PNKP – Polynucleotide kinase 3'-phosphatase, Chlorocebus sabaeus

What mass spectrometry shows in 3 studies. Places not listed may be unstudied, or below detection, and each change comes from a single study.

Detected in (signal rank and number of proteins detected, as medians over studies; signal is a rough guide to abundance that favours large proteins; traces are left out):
COS-7 cells [rank 680 of 7900 (1 study)]
Vero E6 cells (Chlorocebus sabaeus with Severe acute respiratory syndrome coronavirus 2) [rank 2700 of 5300 (2 studies, 1800 to 3600)]
Vero E6 cells [rank 3500 of 6100 (1 study)]